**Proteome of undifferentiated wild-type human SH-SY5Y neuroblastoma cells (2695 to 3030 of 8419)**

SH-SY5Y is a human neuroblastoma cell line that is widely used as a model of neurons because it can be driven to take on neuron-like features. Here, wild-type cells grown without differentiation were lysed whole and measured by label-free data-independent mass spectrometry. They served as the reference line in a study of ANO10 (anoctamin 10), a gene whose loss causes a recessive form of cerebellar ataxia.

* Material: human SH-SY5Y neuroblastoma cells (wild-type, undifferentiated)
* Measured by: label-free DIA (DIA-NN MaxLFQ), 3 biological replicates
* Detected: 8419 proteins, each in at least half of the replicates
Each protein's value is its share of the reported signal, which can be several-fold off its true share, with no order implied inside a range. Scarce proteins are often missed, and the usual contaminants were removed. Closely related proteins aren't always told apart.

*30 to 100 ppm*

| gene | name |
| --- | --- |
| AAMDC | Mth938 domain-containing protein |
| AARSD1 | Alanyl-tRNA editing protein Aarsd1 |
| ABCC1 | Multidrug resistance-associated protein 1 |
| ABLIM1 | Actin-binding LIM protein 1 |
| ABRAXAS2 | BRISC complex subunit Abraxas 2 |
| ACACA | Acetyl-CoA carboxylase 1 |
| ACTR10 | Actin-related protein 10 |
| ADGRG6 | Adhesion G-protein coupled receptor G6 |
| ADO | 2-aminoethanethiol dioxygenase |
| AGAP3 | Arf-GAP with GTPase, ANK repeat and PH domain-containing protein 3 |
| AHCYL1 | S-adenosylhomocysteine hydrolase-like protein 1 |
| AIDA | Axin interactor, dorsalization-associated protein |
| AKT1 | RAC-alpha serine/threonine-protein kinase |
| ALKBH5 | RNA demethylase ALKBH5 |
| ANPEP | Aminopeptidase N |
| ANTXR2 | Anthrax toxin receptor 2 |
| ARFGEF1 | Brefeldin A-inhibited guanine nucleotide-exchange protein 1 |
| ARHGEF11 | Rho guanine nucleotide exchange factor 11 |
| ARL6IP6 | ADP-ribosylation factor-like protein 6-interacting protein 6 |
| ARMC1 | Armadillo repeat-containing protein 1 |
| ASAP2 | Arf-GAP with SH3 domain, ANK repeat and PH domain-containing protein 2 |
| ASCC3 | Activating signal cointegrator 1 complex subunit 3 |
| ATG3 | Ubiquitin-like-conjugating enzyme ATG3 |
| ATM | Serine-protein kinase ATM |
| ATP2B1 | Plasma membrane calcium-transporting ATPase 1 |
| ATP6AP2 | Renin receptor |
| AUP1 | Lipid droplet-regulating VLDL assembly factor AUP1 |
| BCKDK | Branched-chain alpha-ketoacid dehydrogenase kinase |
| BIRC6 | Dual E2 ubiquitin-conjugating enzyme/E3 ubiquitin-protein ligase BIRC6 |
| C2orf49 | Ashwin |
| CAMK2G | Calcium/calmodulin-dependent protein kinase type II subunit gamma |
| CAPZA1 | F-actin-capping protein subunit alpha-1 |
| CCDC86 | Coiled-coil domain-containing protein 86 |
| CCDC93 | Coiled-coil domain-containing protein 93 |
| CD320 | CD320 antigen |
| CDC123 | Translation initiation factor eIF2 assembly protein |
| CDC16 | Cell division cycle protein 16 homolog |
| CDK16 | Cyclin-dependent kinase 16 |
| CDK9 | Cyclin-dependent kinase 9 |
| CEND1 | Cell cycle exit and neuronal differentiation protein 1 |
| CEP152 | Centrosomal protein of 152 kDa |
| CEP41 | Centrosomal protein of 41 kDa |
| CFAP298 | Cilia- and flagella-associated protein 298 |
| CHMP2B | Charged multivesicular body protein 2b |
| CHMP7 | Charged multivesicular body protein 7 |
| CIAO1 | Probable cytosolic iron-sulfur protein assembly protein CIAO1 |
| CIP2A | Protein CIP2A |
| CKAP2 | Cytoskeleton-associated protein 2 |
| CLIP2 | CAP-Gly domain-containing linker protein 2 |
| COL5A2 | Collagen alpha-2(V) chain |
| CSNK1A1 | Casein kinase I isoform alpha |
| CSTF3 | Cleavage stimulation factor subunit 3 |
| CTIF | CBP80/20-dependent translation initiation factor |
| CUL2 | Cullin-2 |
| CYP51A1 | Lanosterol 14-alpha demethylase |
| DBR1 | Lariat debranching enzyme |
| DCAF7 | DDB1- and CUL4-associated factor 7 |
| DCAF8 | DDB1- and CUL4-associated factor 8 |
| DDX10 | Probable ATP-dependent RNA helicase DDX10 |
| DDX20 | Probable ATP-dependent RNA helicase DDX20 |
| DECR2 | Peroxisomal 2,4-dienoyl-CoA reductase [(3E)-enoyl-CoA-producing] |
| DEGS1 | Sphingolipid delta(4)-desaturase DES1 |
| DERL1 | Derlin-1 |
| DGUOK | Deoxyguanosine kinase, mitochondrial |
| DHX16 | Pre-mRNA-splicing factor ATP-dependent RNA helicase DHX16 |
| DHX29 | ATP-dependent RNA helicase DHX29 |
| DIAPH3 | Protein diaphanous homolog 3 |
| DLG5 | Disks large homolog 5 |
| DNAAF5 | Dynein axonemal assembly factor 5 |
| DNASE2 | Deoxyribonuclease-2-alpha |
| DPH2 | 2-(3-amino-3-carboxypropyl)histidine synthase subunit 2 |
| ECE1 | Endothelin-converting enzyme 1 |
| ECI2 | Enoyl-CoA delta isomerase 2 |
| EDEM3 | ER degradation-enhancing alpha-mannosidase-like protein 3 |
| ELP1 | Elongator complex protein 1 |
| EMILIN1 | EMILIN-1 |
| ENY2 | Transcription and mRNA export factor ENY2 |
| ERAL1 | GTPase Era, mitochondrial |
| ERBIN | Erbin |
| ERI1 | 3'-5' exoribonuclease 1 |
| ETHE1 | Persulfide dioxygenase ETHE1, mitochondrial |
| EXOC2 | Exocyst complex component 2 |
| EXOC5 | Exocyst complex component 5 |
| EXOSC7 | Exosome complex component RRP42 |
| FAHD1 | Oxaloacetate tautomerase FAHD1, mitochondrial |
| FAM210A | Protein FAM210A |
| FAM50A | Protein FAM50A |
| FBXO22 | F-box only protein 22 |
| FDFT1 | Squalene synthase |
| FLYWCH2 | FLYWCH family member 2 |
| FNDC3A | Fibronectin type-III domain-containing protein 3A |
| FNTA | Protein farnesyltransferase/geranylgeranyltransferase type-1 subunit alpha |
| FOXK1 | Forkhead box protein K1 |
| FOXRED1 | FAD-dependent oxidoreductase domain-containing protein 1 |
| FUNDC2 | FUN14 domain-containing protein 2 |
| FZD7 | Frizzled-7 |
| GBF1 | Golgi-specific brefeldin A-resistance guanine nucleotide exchange factor 1 |
| GIGYF2 | GRB10-interacting GYF protein 2 |
| GLS2 | Glutaminase liver isoform, mitochondrial |
| GMPPA | Mannose-1-phosphate guanylyltransferase regulatory subunit alpha |
| GNE | Bifunctional UDP-N-acetylglucosamine 2-epimerase/N-acetylmannosamine kinase |
| GOLGA2 | Golgin subfamily A member 2 |
| GOLPH3 | Golgi phosphoprotein 3 |
| GPD1L | Glycerol-3-phosphate dehydrogenase 1-like protein |
| GPN1 | GPN-loop GTPase 1 |
| GRIPAP1 | GRIP1-associated protein 1 |
| GSTM4 | Glutathione S-transferase Mu 4 |
| GULP1 | PTB domain-containing engulfment adapter protein 1 |
| GYS1 | Glycogen [starch] synthase, muscle |
| HAUS2 | HAUS augmin-like complex subunit 2 |
| HEXIM1 | Protein HEXIM1 |
| HPF1 | Histone PARylation factor 1 |
| HSPA13 | Heat shock 70 kDa protein 13 |
| IBTK | Inhibitor of Bruton tyrosine kinase |
| ILKAP | Integrin-linked kinase-associated serine/threonine phosphatase 2C |
| ILVBL | 2-hydroxyacyl-CoA lyase 2 |
| IRF3 | Interferon regulatory factor 3 |
| ITCH | E3 ubiquitin-protein ligase Itchy homolog |
| ITGA5 | Integrin alpha-5 |
| KCTD5 | BTB/POZ domain-containing protein KCTD5 |
| KDM1A | Lysine-specific histone demethylase 1A |
| KIAA1143 | Uncharacterized protein KIAA1143 |
| KIAA1671 | Uncharacterized protein KIAA1671 |
| KIF3A | Kinesin-like protein KIF3A |
| KIFC1 | Kinesin-like protein KIFC1 |
| KLHL11 | Kelch-like protein 11 |
| LAMTOR1 | Ragulator complex protein LAMTOR1 |
| LAMTOR2 | Ragulator complex protein LAMTOR2 |
| LRCH3 | DISP complex protein LRCH3 |
| LSM2 | U6 snRNA-associated Sm-like protein LSm2 |
| LTN1 | E3 ubiquitin-protein ligase listerin |
| LYN | Tyrosine-protein kinase Lyn |
| LYPLAL1 | Lysophospholipase-like protein 1 |
| LYRM4 | LYR motif-containing protein 4 |
| MACROD1 | ADP-ribose glycohydrolase MACROD1 |
| MAP1LC3A | Microtubule-associated protein 1 light chain 3 alpha |
| MAP2 | Microtubule-associated protein 2 |
| MAP3K20 | Mitogen-activated protein kinase kinase kinase 20 |
| MAX | Protein max |
| MCAM | Cell surface glycoprotein MUC18 |
| METTL1 | tRNA (guanine-N(7)-)-methyltransferase |
| METTL13 | eEF1A lysine and N-terminal methyltransferase |
| METTL3 | N(6)-adenosine-methyltransferase catalytic subunit METTL3 |
| MFGE8 | Lactadherin |
| MGP | Matrix Gla protein |
| MNAT1 | CDK-activating kinase assembly factor MAT1 |
| MOB4 | MOB-like protein phocein |
| MORC3 | MORC family CW-type zinc finger protein 3 |
| MRPL14 | Large ribosomal subunit protein uL14m |
| MRPL20 | Large ribosomal subunit protein bL20m |
| MRPL28 | Large ribosomal subunit protein bL28m |
| MRPS10 | Small ribosomal subunit protein uS10m |
| MRPS25 | Small ribosomal subunit protein mS25 |
| MRPS5 | Small ribosomal subunit protein uS5m |
| MSRB3 | Methionine-R-sulfoxide reductase B3 |
| MTA3 | Metastasis-associated protein MTA3 |
| MTFP1 | Mitochondrial fission process protein 1 |
| MVD | Diphosphomevalonate decarboxylase |
| MYO18A | Unconventional myosin-XVIIIa |
| MYO6 | Unconventional myosin-VI |
| NAA25 | N-alpha-acetyltransferase 25, NatB auxiliary subunit |
| NCAM1 | Neural cell adhesion molecule 1 |
| NCBP3 | Nuclear cap-binding protein subunit 3 |
| NDUFAF3 | NADH dehydrogenase [ubiquinone] 1 alpha subcomplex assembly factor 3 |
| NDUFAF4 | NADH dehydrogenase [ubiquinone] 1 alpha subcomplex assembly factor 4 |
| NDUFS4 | NADH dehydrogenase [ubiquinone] iron-sulfur protein 4, mitochondrial |
| NDUFV2 | NADH dehydrogenase [ubiquinone] flavoprotein 2, mitochondrial |
| NECAP1 | Adaptin ear-binding coat-associated protein 1 |
| NEDD4 | E3 ubiquitin-protein ligase NEDD4 |
| NELFE | Negative elongation factor E |
| NID1 | Nidogen-1 |
| NOC3L | Nucleolar complex protein 3 homolog |
| NOC4L | Nucleolar complex protein 4 homolog |
| NOL6 | Nucleolar protein 6 |
| NOP14 | Nucleolar protein 14 |
| NOP53 | Ribosome biogenesis protein NOP53 |
| NRM | Nurim |
| NT5C2 | Cytosolic purine 5'-nucleotidase |
| NUB1 | NEDD8 ultimate buster 1 |
| NUBP1 | Cytosolic Fe-S cluster assembly factor NUBP1 |
| NUDT1 | Oxidized purine nucleoside triphosphate hydrolase |
| NUDT2 | Bis(5'-nucleosyl)-tetraphosphatase [asymmetrical] |
| OBSL1 | Obscurin-like protein 1 |
| OCRL | Inositol polyphosphate 5-phosphatase OCRL |
| OSBPL9 | Oxysterol-binding protein-related protein 9 |
| OSGEP | tRNA N6-adenosine threonylcarbamoyltransferase |
| PAF1 | RNA polymerase II-associated factor 1 homolog |
| PAPOLA | Poly(A) polymerase alpha |
| PBDC1 | Protein PBDC1 |
| PBRM1 | Protein polybromo-1 |
| PBXIP1 | Pre-B-cell leukemia transcription factor-interacting protein 1 |
| PC | Pyruvate carboxylase, mitochondrial |
| PCLAF | PCNA-associated factor |
| PDGFRB | Platelet-derived growth factor receptor beta |
| PDIA5 | Protein disulfide-isomerase A5 |
| PDPR | Pyruvate dehydrogenase phosphatase regulatory subunit, mitochondrial |
| PEX11B | Peroxisomal membrane protein 11B |
| PEX14 | Peroxisomal membrane protein PEX14 |
| PHC2 | Polyhomeotic-like protein 2 |
| PHF23 | PHD finger protein 23 |
| PIGT | GPI-anchor transamidase component PIGT |
| PIK3C2A | Phosphatidylinositol 4-phosphate 3-kinase C2 domain-containing subunit alpha |
| PIK3C3 | Phosphatidylinositol 3-kinase catalytic subunit type 3 |
| PKN1 | Serine/threonine-protein kinase N1 |
| PLEKHA5 | Pleckstrin homology domain-containing family A member 5 |
| PMS1 | PMS1 protein homolog 1 |
| PNKP | Bifunctional polynucleotide phosphatase/kinase |
| PNPO | Pyridoxine-5'-phosphate oxidase |
| PODXL | Podocalyxin |
| POGLUT2 | Protein O-glucosyltransferase 2 |
| POLD1 | DNA polymerase delta catalytic subunit |
| POLR1G | DNA-directed RNA polymerase I subunit RPA34 |
| POLR2A | DNA-directed RNA polymerase II subunit RPB1 |
| PON2 | Serum paraoxonase/arylesterase 2 |
| PPAN | Suppressor of SWI4 1 homolog |
| PPIE | Peptidyl-prolyl cis-trans isomerase E |
| PPM1A | Protein phosphatase 1A |
| PPM1B | Protein phosphatase 1B |
| PPOX | Protoporphyrinogen oxidase |
| PPP1R8 | Nuclear inhibitor of protein phosphatase 1 |
| PPP4R1 | Serine/threonine-protein phosphatase 4 regulatory subunit 1 |
| PPP4R2 | Serine/threonine-protein phosphatase 4 regulatory subunit 2 |
| PPP6R3 | Serine/threonine-protein phosphatase 6 regulatory subunit 3 |
| PPT1 | Palmitoyl-protein thioesterase 1 |
| PTBP3 | Polypyrimidine tract-binding protein 3 |
| PTCD3 | Small ribosomal subunit protein mS39 |
| PTGES2 | Prostaglandin E synthase 2 |
| PTPN12 | Tyrosine-protein phosphatase non-receptor type 12 |
| PTPN9 | Tyrosine-protein phosphatase non-receptor type 9 |
| PUS1 | Pseudouridylate synthase 1 homolog |
| PXN | Paxillin |
| QRICH1 | Transcriptional regulator QRICH1 |
| QTRT2 | Queuine tRNA-ribosyltransferase accessory subunit 2 |
| RAB12 | Ras-related protein Rab-12 |
| RAB31 | Ras-related protein Rab-31 |
| RABGGTB | Geranylgeranyl transferase type-2 subunit beta |
| RACGAP1 | Rac GTPase-activating protein 1 |
| RALB | Ras-related protein Ral-B |
| RBM22 | Pre-mRNA-splicing factor RBM22 |
| RBM41 | RNA-binding protein 41 |
| RBM6 | RNA-binding protein 6 |
| RBMX2 | RNA-binding motif protein, X-linked 2 |
| RIPK1 | Receptor-interacting serine/threonine-protein kinase 1 |
| RLIG1 | RNA ligase 1 |
| RMDN2 | Regulator of microtubule dynamics protein 2 |
| RP2 | Protein XRP2 |
| RPF1 | Ribosome production factor 1 |
| RPLP2 | Large ribosomal subunit protein P2 |
| RPRD1B | Regulation of nuclear pre-mRNA domain-containing protein 1B |
| RPRD2 | Regulation of nuclear pre-mRNA domain-containing protein 2 |
| RRM2B | Ribonucleoside-diphosphate reductase subunit M2 B |
| RRP15 | RRP15-like protein |
| RTF2 | Replication termination factor 2 |
| SAP30BP | SAP30-binding protein |
| SARS2 | Serine--tRNA ligase, mitochondrial |
| SCAF1 | Splicing factor, arginine/serine-rich 19 |
| SCO2 | Protein SCO2 homolog, mitochondrial |
| SCRN3 | Secernin-3 |
| SCYL2 | SCY1-like protein 2 |
| SENP3 | Sentrin-specific protease 3 |
| SEPHS1 | Selenide, water dikinase 1 |
| SGSM2 | Small G protein signaling modulator 2 |
| SKIC2 | Superkiller complex protein 2 |
| SLAIN2 | SLAIN motif-containing protein 2 |
| SLBP | Histone RNA hairpin-binding protein |
| SLC12A2 | Solute carrier family 12 member 2 |
| SLC29A1 | Equilibrative nucleoside transporter 1 |
| SLC52A2 | Solute carrier family 52, riboflavin transporter, member 2 |
| SLIT3 | Slit homolog 3 protein |
| SMG9 | Nonsense-mediated mRNA decay factor SMG9 |
| SMTN | Smoothelin |
| SNAP29 | Synaptosomal-associated protein 29 |
| SNAP91 | Clathrin coat assembly protein AP180 |
| SOS1 | Son of sevenless homolog 1 |
| SPG21 | Maspardin |
| SRA1 | Steroid receptor RNA activator 1 |
| SRC | Proto-oncogene tyrosine-protein kinase Src |
| SRP19 | Signal recognition particle 19 kDa protein |
| SRPK1 | SRSF protein kinase 1 |
| SRR | Serine racemase |
| SRSF4 | Serine/arginine-rich splicing factor 4 |
| STAU2 | Double-stranded RNA-binding protein Staufen homolog 2 |
| STK38 | Serine/threonine-protein kinase 38 |
| STK4 | Serine/threonine-protein kinase 4 |
| STRN3 | Striatin-3 |
| SUDS3 | Sin3 histone deacetylase corepressor complex component SDS3 |
| SUMF1 | Formylglycine-generating enzyme |
| SUPT4H1 | Transcription elongation factor SPT4 |
| SUPT6H | Transcription elongation factor SPT6 |
| SURF6 | Surfeit locus protein 6 |
| SYTL4 | Synaptotagmin-like protein 4 |
| TANC1 | Protein TANC1 |
| TAOK3 | Serine/threonine-protein kinase TAO3 |
| TBC1D15 | TBC1 domain family member 15 |
| TBC1D23 | TBC1 domain family member 23 |
| TBC1D5 | TBC1 domain family member 5 |
| TBL3 | Transducin beta-like protein 3 |
| TCEAL4 | Transcription elongation factor A protein-like 4 |
| TELO2 | Telomere length regulation protein TEL2 homolog |
| TERF2 | Telomeric repeat-binding factor 2 |
| THOC6 | THO complex subunit 6 |
| TIMMDC1 | Complex I assembly factor TIMMDC1, mitochondrial |
| TKFC | Triokinase/FMN cyclase |
| TLE4 | Transducin-like enhancer protein 4 |
| TM9SF1 | Transmembrane 9 superfamily member 1 |
| TMEM70 | Transmembrane protein 70, mitochondrial |
| TNS2 | Tensin-2 |
| TP53BP2 | Apoptosis-stimulating of p53 protein 2 |
| TPPP3 | Tubulin polymerization-promoting protein family member 3 |
| TRIM2 | Tripartite motif-containing protein 2 |
| TRIP10 | Cdc42-interacting protein 4 |
| TRIP12 | E3 ubiquitin-protein ligase TRIP12 |
| TRIP4 | Activating signal cointegrator 1 |
| TRMT1L | tRNA (guanine(27)-N(2))-dimethyltransferase |
| TSPAN3 | Tetraspanin-3 |
| TSSC4 | U5 small nuclear ribonucleoprotein TSSC4 |
| TTC28 | Tetratricopeptide repeat protein 28 |
| TUT1 | Speckle targeted PIP5K1A-regulated poly(A) polymerase |
| TXLNG | Gamma-taxilin |
| UBE2H | Ubiquitin-conjugating enzyme E2 H |
| USP10 | Ubiquitin carboxyl-terminal hydrolase 10 |
| USP47 | Ubiquitin carboxyl-terminal hydrolase 47 |
| USP8 | Ubiquitin carboxyl-terminal hydrolase 8 |
| UTP6 | U3 small nucleolar RNA-associated protein 6 homolog |
| VMP1 | Vacuole membrane protein 1 |
| VPS26B | Vacuolar protein sorting-associated protein 26B |
| VPS53 | Vacuolar protein sorting-associated protein 53 homolog |
| WDR4 | tRNA (guanine-N(7)-)-methyltransferase non-catalytic subunit WDR4 |
| WDR6 | tRNA (34-2'-O)-methyltransferase regulator WDR6 |
| WLS | Protein wntless homolog |
| WWC2 | Protein WWC2 |
| XRCC1 | DNA repair protein XRCC1 |
| YIF1B | Protein YIF1B |
| YTHDC1 | YTH domain-containing protein 1 |
| ZC3HC1 | Zinc finger C3HC-type protein 1 |
| ZNRD2 | Protein ZNRD2 |